# Myeloid-associated differentiation marker (Myadm), Rattus norvegicus

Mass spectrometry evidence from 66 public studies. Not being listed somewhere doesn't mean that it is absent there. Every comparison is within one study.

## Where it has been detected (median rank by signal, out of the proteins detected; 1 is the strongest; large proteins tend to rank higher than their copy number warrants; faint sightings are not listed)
bone marrow mesenchymal stromal cells: no. 350 of 7300 (1 study)
atrial cardiomyocytes: no. 500 of 4400 (1 study)
Sertoli cells: no. 600 of 4400 (1 study)
C6 cells: no. 350 of 1300 (1 study)
lung: no. 740 of 5100 (3 studies, 240 to 1500)
biotube graft: no. 440 of 1600 (1 study)
blood: no. 420 of 1400 (1 study)
glomerulus: no. 910 of 6200 (1 study)
cultured neuronal cells: no. 950 of 6300 (1 study)
NR8383 macrophages: no. 470 of 1300 (1 study)
submandibular gland: no. 890 of 4700 (1 study)
astrocytes: no. 830 of 3700 (1 study)
cerebral cortex: no. 980 of 3900 (1 study)
cardiac fibroblasts: no. 880 of 2800 (1 study)
NR8383 cells: no. 1000 of 3700 (2 studies, 410 to 1600)
colon: no. 750 of 1800 (1 study)
prostate: no. 1100 of 3900 (1 study)
cardiomyocyte-neuron co-culture: no. 890 of 2500 (1 study)
trigeminal ganglion: no. 1300 of 4800 (1 study)
cardiomyocytes: no. 1300 of 4000 (3 studies, 1100 to 1600)
primitive heart tube: no. 1700 of 7100 (1 study)
medial amygdala: no. 1600 of 4500 (1 study)
skeletal muscle: no. 1400 of 3400 (1 study)
frontal cortex: no. 1700 of 4800 (1 study)
spinal cord: no. 1700 of 4900 (3 studies, 550 to 3300)
nucleus accumbens: no. 1900 of 5900 (2 studies, 1700 to 2200)
heart: no. 1800 of 4500 (6 studies, 470 to 2300)
cochlea: no. 1200 of 2000 (1 study)
heart left ventricle: no. 1600 of 3400 (3 studies, 630 to 2000)
heart ventricle: no. 1300 of 2100 (1 study)
left ventricle: no. 2100 of 5400 (1 study)
left atrium: no. 2400 of 5600 (1 study)
hippocampus: no. 2300 of 4800 (7 studies, 1000 to 3700)
right atrium: no. 2500 of 5700 (1 study)
PC12 cells: no. 2100 of 3600 (1 study)
thymus: no. 2200 of 3800 (1 study)
cerebellum molecular layer: no. 2600 of 5100 (1 study)
brain: no. 2100 of 3300 (3 studies, 1900 to 2100)
right ventricle: no. 2700 of 5300 (1 study)
R28 cells: no. 2400 of 4200 (1 study)
medial prefrontal cortex: no. 2500 of 4500 (1 study)
kidney tubules: no. 2900 of 5900 (1 study)
oligodendrocyte precursor cells: no. 2200 of 3400 (1 study)
cerebellar white matter: no. 2900 of 4900 (1 study)
kidney: no. 3100 of 5100 (1 study)
heart primordium: no. 4100 of 7200 (1 study)
neurointermediate lobe of pituitary: no. 5100 of 7800 (1 study)

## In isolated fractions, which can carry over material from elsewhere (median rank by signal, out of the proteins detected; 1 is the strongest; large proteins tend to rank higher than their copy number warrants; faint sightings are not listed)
brain, synaptic vesicles: no. 280 of 3200 (1 study)
L6 myoblasts, membranes: no. 500 of 6200 (1 study)
right ventricle, mitochondria: no. 740 of 2500 (1 study)
liver, microsomes: no. 1100 of 5400 (1 study)

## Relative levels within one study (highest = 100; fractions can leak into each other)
lung 100, skeletal muscle 41, kidney 14, testis 9
microvascular fragment spheroids 100, angiotumoroids 72, tumor cell spheroids 44

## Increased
neonatal rat ventricular myocytes in culture | Tbx18 transduction vs GFP transduction | 1.6x (n=5)

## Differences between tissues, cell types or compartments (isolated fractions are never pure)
Rattus norvegicus brain | synaptic vesicle fraction vs synaptosome fraction | 2.5x lower (n=3)
Rattus norvegicus | cardiac fibroblasts vs cardiomyocytes | 1.8x higher (n=3)
Rattus norvegicus INS-1E cells | nucleus vs total lysate | 4.1x higher (n=3)
Rattus norvegicus | kidney vs lung | 10x lower (n=8, technical repeats)
Rattus norvegicus | lung vs kidney | 5.9x higher (n=4)
Rattus norvegicus | leg muscle vs kidney | 2.9x higher (n=4)